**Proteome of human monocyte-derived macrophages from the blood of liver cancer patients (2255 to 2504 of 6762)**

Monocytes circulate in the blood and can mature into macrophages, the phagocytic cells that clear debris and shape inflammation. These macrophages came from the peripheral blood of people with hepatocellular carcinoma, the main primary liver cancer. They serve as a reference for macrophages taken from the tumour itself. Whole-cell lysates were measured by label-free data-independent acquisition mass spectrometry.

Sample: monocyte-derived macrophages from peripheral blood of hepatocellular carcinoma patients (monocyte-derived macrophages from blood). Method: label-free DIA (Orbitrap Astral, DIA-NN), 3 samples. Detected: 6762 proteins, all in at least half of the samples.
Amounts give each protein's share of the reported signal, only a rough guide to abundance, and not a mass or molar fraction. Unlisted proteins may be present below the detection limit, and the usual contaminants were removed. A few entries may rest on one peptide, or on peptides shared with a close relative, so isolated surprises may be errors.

| Rank | Gene name | Amount (ppm) | Seen in |
| --- | --- | --- | --- |
| 2255 | CDKN2AIP | 60 | 3/3 |
| 2256 | HMGB3 | 60 | 3/3 |
| 2257 | CYFIP1 | 60 | 3/3 |
| 2258 | LMAN2L | 60 | 3/3 |
| 2259 | STK3 | 60 | 3/3 |
| 2260 | H2AC20 | 60 | 3/3 |
| 2261 | WTAP | 60 | 3/3 |
| 2262 | PVR | 60 | 3/3 |
| 2263 | NXF1 | 60 | 3/3 |
| 2264 | UBTD1 | 60 | 3/3 |
| 2265 | PICALM | 60 | 3/3 |
| 2266 | GDF15 | 60 | 3/3 |
| 2267 | ADSS2 | 60 | 3/3 |
| 2268 | TIMP2 | 60 | 3/3 |
| 2269 | PDAP1 | 60 | 3/3 |
| 2270 | WBP2 | 59 | 3/3 |
| 2271 | RHBDF2 | 59 | 3/3 |
| 2272 | GRAMD4 | 59 | 3/3 |
| 2273 | MRPS25 | 59 | 3/3 |
| 2274 | POLDIP3 | 59 | 3/3 |
| 2275 | GSPT2 | 59 | 3/3 |
| 2276 | RPE | 59 | 3/3 |
| 2277 | VTI1B | 59 | 3/3 |
| 2278 | SLC25A12 | 59 | 3/3 |
| 2279 | TUBB8B | 59 | 3/3 |
| 2280 | KRI1 | 59 | 3/3 |
| 2281 | PBDC1 | 59 | 3/3 |
| 2282 | MARCKSL1 | 59 | 3/3 |
| 2283 | BNIP1 | 59 | 3/3 |
| 2284 | RPA3 | 59 | 3/3 |
| 2285 | PYCR1 | 59 | 3/3 |
| 2286 | MRPL44 | 59 | 3/3 |
| 2287 | PAF1 | 59 | 3/3 |
| 2288 | SLC1A5 | 59 | 3/3 |
| 2289 | CLPTM1L | 59 | 3/3 |
| 2290 | GAREM2 | 59 | 3/3 |
| 2291 | SGPL1 | 59 | 3/3 |
| 2292 | RPL36AL | 59 | 3/3 |
| 2293 | CDV3 | 59 | 3/3 |
| 2294 | PWP2 | 59 | 3/3 |
| 2295 | UFD1 | 59 | 3/3 |
| 2296 | NUP37 | 59 | 3/3 |
| 2297 | STMN2 | 59 | 3/3 |
| 2298 | TSPAN3 | 59 | 3/3 |
| 2299 | POLR1C | 59 | 3/3 |
| 2300 | DNAJA2 | 59 | 3/3 |
| 2301 | BRI3BP | 58 | 3/3 |
| 2302 | MKKS | 58 | 3/3 |
| 2303 | UMPS | 58 | 3/3 |
| 2304 | UAP1L1 | 58 | 3/3 |
| 2305 | THOC3 | 58 | 3/3 |
| 2306 | TBL3 | 58 | 3/3 |
| 2307 | FBXL19 | 58 | 3/3 |
| 2308 | GHITM | 58 | 3/3 |
| 2309 | PSMD12 | 58 | 3/3 |
| 2310 | FGF8 | 58 | 3/3 |
| 2311 | HMOX1 | 58 | 3/3 |
| 2312 | SPRYD4 | 58 | 3/3 |
| 2313 | H2BC15 | 58 | 3/3 |
| 2314 | ESF1 | 58 | 3/3 |
| 2315 | KPNA4 | 58 | 3/3 |
| 2316 | IMP3 | 58 | 3/3 |
| 2317 | EIF4G1 | 58 | 3/3 |
| 2318 | RBM12B | 58 | 3/3 |
| 2319 | SMPDL3A | 58 | 3/3 |
| 2320 | PARN | 58 | 3/3 |
| 2321 | DNAJC10 | 58 | 3/3 |
| 2322 | MRC2 | 58 | 3/3 |
| 2323 | GFUS | 58 | 3/3 |
| 2324 | EMC10 | 58 | 3/3 |
| 2325 | EMC2 | 58 | 3/3 |
| 2326 | OXSR1 | 58 | 3/3 |
| 2327 | PAXX | 58 | 3/3 |
| 2328 | TMEM70 | 58 | 3/3 |
| 2329 | DCK | 58 | 3/3 |
| 2330 | EIF3H | 58 | 3/3 |
| 2331 | PCM1 | 58 | 3/3 |
| 2332 | FMNL1 | 57 | 3/3 |
| 2333 | GIGYF2 | 57 | 3/3 |
| 2334 | N4BP1 | 57 | 3/3 |
| 2335 | C8orf82 | 57 | 3/3 |
| 2336 | RIC1 | 57 | 3/3 |
| 2337 | DNPH1 | 57 | 3/3 |
| 2338 | CAND1 | 57 | 3/3 |
| 2339 | SARNP | 57 | 3/3 |
| 2340 | ARHGAP45 | 57 | 3/3 |
| 2341 | UCHL3 | 57 | 3/3 |
| 2342 | BCKDK | 57 | 3/3 |
| 2343 | PRPF31 | 57 | 3/3 |
| 2344 | PEPD | 57 | 3/3 |
| 2345 | STK24 | 57 | 3/3 |
| 2346 | OXSM | 57 | 3/3 |
| 2347 | NACA4P | 57 | 3/3 |
| 2348 | CLEC11A | 57 | 3/3 |
| 2349 | OXNAD1 | 57 | 3/3 |
| 2350 | PNPLA6 | 57 | 3/3 |
| 2351 | M6PR | 57 | 3/3 |
| 2352 | SCAMP1 | 57 | 3/3 |
| 2353 | HMG20A | 57 | 3/3 |
| 2354 | PDLIM7 | 57 | 3/3 |
| 2355 | TP53BP1 | 57 | 3/3 |
| 2356 | GORASP1 | 56 | 3/3 |
| 2357 | CHCHD7 | 56 | 3/3 |
| 2358 | MBNL1 | 56 | 3/3 |
| 2359 | CCDC134 | 56 | 3/3 |
| 2360 | BDP1 | 56 | 3/3 |
| 2361 | BAX | 56 | 3/3 |
| 2362 | C2CD2L | 56 | 3/3 |
| 2363 | MYO9B | 56 | 3/3 |
| 2364 | DCXR | 56 | 3/3 |
| 2365 | GRAMD1C | 56 | 3/3 |
| 2366 | RBM15 | 56 | 3/3 |
| 2367 | BACC1 | 56 | 3/3 |
| 2368 | UPF1 | 56 | 3/3 |
| 2369 | LSS | 56 | 3/3 |
| 2370 | PAK1IP1 | 56 | 3/3 |
| 2371 | FLOT2 | 56 | 3/3 |
| 2372 | RBM19 | 56 | 3/3 |
| 2373 | CKB | 56 | 3/3 |
| 2374 | RGCC | 56 | 3/3 |
| 2375 | RGPD3 | 56 | 2/3 |
| 2376 | MRPL42 | 56 | 3/3 |
| 2377 | SYNGR2 | 56 | 3/3 |
| 2378 | RALA | 56 | 3/3 |
| 2379 | PFDN1 | 56 | 3/3 |
| 2380 | VAV3 | 55 | 3/3 |
| 2381 | IPO4 | 55 | 3/3 |
| 2382 | A8MZ25 | 55 | 3/3 |
| 2383 | ATP13A3 | 55 | 3/3 |
| 2384 | HCFC2 | 55 | 3/3 |
| 2385 | SERPINF2 | 55 | 3/3 |
| 2386 | CCDC12 | 55 | 3/3 |
| 2387 | PUS1 | 55 | 3/3 |
| 2388 | SPTLC1 | 55 | 3/3 |
| 2389 | NUDT19 | 55 | 3/3 |
| 2390 | KIAA0319L | 55 | 3/3 |
| 2391 | ITIH4 | 55 | 3/3 |
| 2392 | ERLEC1 | 55 | 3/3 |
| 2393 | ARID2 | 55 | 3/3 |
| 2394 | IMP4 | 55 | 3/3 |
| 2395 | SHBG | 55 | 3/3 |
| 2396 | PPP3CA | 55 | 3/3 |
| 2397 | GPR108 | 55 | 3/3 |
| 2398 | CPM | 55 | 3/3 |
| 2399 | HAGH | 55 | 3/3 |
| 2400 | PPP2R2D | 55 | 3/3 |
| 2401 | MAP2K1 | 55 | 3/3 |
| 2402 | ENG | 55 | 3/3 |
| 2403 | TAF12 | 55 | 3/3 |
| 2404 | F11R | 55 | 3/3 |
| 2405 | FOXK2 | 55 | 3/3 |
| 2406 | RAD21 | 55 | 3/3 |
| 2407 | BAIAP2 | 55 | 3/3 |
| 2408 | ACTR1A | 55 | 3/3 |
| 2409 | TMEM63A | 54 | 3/3 |
| 2410 | PPP6C | 54 | 3/3 |
| 2411 | SCAF11 | 54 | 3/3 |
| 2412 | SH3KBP1 | 54 | 3/3 |
| 2413 | SPAG9 | 54 | 3/3 |
| 2414 | SDC2 | 54 | 3/3 |
| 2415 | UTP15 | 54 | 3/3 |
| 2416 | PTPN7 | 54 | 3/3 |
| 2417 | CSRP1 | 54 | 3/3 |
| 2418 | NOL7 | 54 | 3/3 |
| 2419 | BLVRB | 54 | 3/3 |
| 2420 | PBXIP1 | 54 | 3/3 |
| 2421 | SLC17A5 | 54 | 3/3 |
| 2422 | SCAF4 | 54 | 3/3 |
| 2423 | MAP4 | 54 | 3/3 |
| 2424 | RPL34 | 54 | 3/3 |
| 2425 | MRPS17 | 54 | 3/3 |
| 2426 | KPNA6 | 54 | 3/3 |
| 2427 | NIP7 | 54 | 3/3 |
| 2428 | IDI1 | 54 | 3/3 |
| 2429 | ITGB3 | 54 | 3/3 |
| 2430 | UXS1 | 54 | 3/3 |
| 2431 | MYLK | 54 | 3/3 |
| 2432 | TACO1 | 54 | 3/3 |
| 2433 | UTP6 | 54 | 3/3 |
| 2434 | CDIPT | 54 | 3/3 |
| 2435 | HMGCS1 | 54 | 3/3 |
| 2436 | GSS | 54 | 3/3 |
| 2437 | PTPN6 | 54 | 3/3 |
| 2438 | WIPF2 | 54 | 3/3 |
| 2439 | USP39 | 54 | 3/3 |
| 2440 | KPNA1 | 53 | 3/3 |
| 2441 | ZNF326 | 53 | 3/3 |
| 2442 | CENPB | 53 | 3/3 |
| 2443 | TFB2M | 53 | 3/3 |
| 2444 | ALDH1B1 | 53 | 3/3 |
| 2445 | SLC30A7 | 53 | 3/3 |
| 2446 | RDX | 53 | 3/3 |
| 2447 | FXR1 | 53 | 3/3 |
| 2448 | KDM5C | 53 | 3/3 |
| 2449 | ABCD3 | 53 | 3/3 |
| 2450 | RBM22 | 53 | 3/3 |
| 2451 | TPST2 | 53 | 3/3 |
| 2452 | MRPL3 | 53 | 3/3 |
| 2453 | KDM1A | 53 | 3/3 |
| 2454 | PSAT1 | 53 | 3/3 |
| 2455 | VAC14 | 53 | 3/3 |
| 2456 | TRHDE | 53 | 3/3 |
| 2457 | TPP2 | 53 | 3/3 |
| 2458 | UBE2K | 53 | 3/3 |
| 2459 | TOMM40L | 53 | 3/3 |
| 2460 | RAD50 | 53 | 3/3 |
| 2461 | WDR18 | 53 | 3/3 |
| 2462 | FAM20C | 53 | 3/3 |
| 2463 | AP2A2 | 53 | 3/3 |
| 2464 | H3C15 | 53 | 3/3 |
| 2465 | STUB1 | 53 | 3/3 |
| 2466 | DYNC1I2 | 53 | 3/3 |
| 2467 | NVL | 53 | 3/3 |
| 2468 | KCNIP3 | 53 | 3/3 |
| 2469 | YME1L1 | 53 | 3/3 |
| 2470 | ERVK-8 | 53 | 3/3 |
| 2471 | HYPK | 52 | 3/3 |
| 2472 | EHMT1 | 52 | 3/3 |
| 2473 | DDX24 | 52 | 3/3 |
| 2474 | STBD1 | 52 | 3/3 |
| 2475 | HTATSF1 | 52 | 3/3 |
| 2476 | BYSL | 52 | 3/3 |
| 2477 | BMS1 | 52 | 3/3 |
| 2478 | FASTKD1 | 52 | 3/3 |
| 2479 | ACOT7 | 52 | 3/3 |
| 2480 | GART | 52 | 3/3 |
| 2481 | PDLIM2 | 52 | 3/3 |
| 2482 | BOLA2B | 52 | 3/3 |
| 2483 | MRPL53 | 52 | 3/3 |
| 2484 | PFKL | 52 | 3/3 |
| 2485 | CRKL | 52 | 3/3 |
| 2486 | EIF3G | 52 | 3/3 |
| 2487 | SEC23IP | 52 | 3/3 |
| 2488 | UCHL5 | 52 | 3/3 |
| 2489 | WASF2 | 52 | 3/3 |
| 2490 | SLC20A2 | 52 | 3/3 |
| 2491 | HLTF | 52 | 2/3 |
| 2492 | CD33 | 52 | 3/3 |
| 2493 | MRPL58 | 52 | 3/3 |
| 2494 | ELOVL5 | 52 | 3/3 |
| 2495 | IK | 52 | 3/3 |
| 2496 | MAPK1 | 52 | 3/3 |
| 2497 | PPP1CC | 52 | 3/3 |
| 2498 | SUPV3L1 | 52 | 3/3 |
| 2499 | VBP1 | 52 | 3/3 |
| 2500 | AIMP1 | 52 | 3/3 |
| 2501 | B4GALT1 | 52 | 3/3 |
| 2502 | TOM1 | 52 | 3/3 |
| 2503 | MRPS34 | 52 | 3/3 |
| 2504 | CUTC | 52 | 3/3 |